**Macaca mulatta Nuclear migration protein nudC (NUDC) [H9Z4J0]**

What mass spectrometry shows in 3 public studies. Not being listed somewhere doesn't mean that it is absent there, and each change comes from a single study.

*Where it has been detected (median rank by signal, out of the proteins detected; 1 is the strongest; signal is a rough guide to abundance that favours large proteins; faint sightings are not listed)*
- thymus; no. 1100 of 6800 (1 study)
- adrenal gland; no. 1100 of 7100 (1 study)
- hypothalamus; no. 1000 of 6100 (1 study)
- fallopian tube; no. 1100 of 6400 (1 study)
- supramarginal gyrus; no. 1200 of 6200 (1 study)
- spleen; no. 1200 of 6400 (1 study)
- liver; no. 1100 of 4900 (1 study)
- frontal pole; no. 1200 of 6000 (1 study)
- duodenum; no. 1200 of 5900 (1 study)
- pituitary gland; no. 1500 of 7200 (1 study)
- superior temporal gyrus; no. 1400 of 6000 (1 study)
- pancreas; no. 1400 of 5300 (1 study)
- seminal plasma; no. 800 of 1600 (1 study)
- stomach; no. 1600 of 6600 (1 study)
- thyroid gland; no. 1500 of 5000 (1 study)
- entorhinal cortex; no. 800 of 1300 (1 study)
- primary visual cortex; no. 820 of 1200 (1 study)
- femoral artery; no. 1400 of 3500 (1 study)
- ovary; no. 1600 of 4400 (1 study)
- aortic arch; no. 1800 of 4800 (1 study)
- cecum; no. 2100 of 6500 (1 study)
- ileocecum; no. 1900 of 5300 (1 study)
- skin of back; no. 2000 of 5300 (1 study)
- uterus; no. 2200 of 4800 (1 study)
- lung; no. 2600 of 6200 (1 study)
- kidney; no. 2600 of 5900 (1 study)
- carotid artery; no. 2300 of 4500 (1 study)
- hippocampus; no. 2700 of 5800 (1 study)
- femoral vein; no. 2200 of 3300 (1 study)